== LOC541983 (Polyamine oxidase1), Zea mays [K7TH00] ==

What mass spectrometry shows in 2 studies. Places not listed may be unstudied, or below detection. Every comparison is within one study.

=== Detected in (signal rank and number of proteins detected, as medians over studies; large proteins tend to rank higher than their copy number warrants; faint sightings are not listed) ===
leaf [#110 of 1700 (1 study)]

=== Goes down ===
water stress vs well-watered, in leaves of drought-tolerant popcorn inbred line L71 (Zea mays var. everta): 1.8-fold (n=3)
low nitrogen (10% N) vs high nitrogen (100% N), in leaves of popcorn inbred line P2 (high nitrogen use efficiency) at V6 stage: 3.6-fold (n=3)
low nitrogen (10% N) vs high nitrogen (100% N), in leaves of popcorn inbred line L80 (low nitrogen use efficiency) at V6 stage: 2.1-fold (n=3)